**myl13, Atrial myosin light chain in Danio rerio**

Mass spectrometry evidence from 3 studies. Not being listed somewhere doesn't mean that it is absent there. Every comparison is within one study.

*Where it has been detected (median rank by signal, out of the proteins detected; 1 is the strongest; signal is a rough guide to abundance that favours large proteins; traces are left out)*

* larval trunk [rank 49 of 5700 (1 study)]
* endothelial cells [rank 1200 of 2000 (1 study)]

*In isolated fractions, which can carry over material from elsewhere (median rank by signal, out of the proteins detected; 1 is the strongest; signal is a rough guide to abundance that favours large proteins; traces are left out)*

* skeletal muscle, mitochondria [rank 100 of 1100 (1 study)]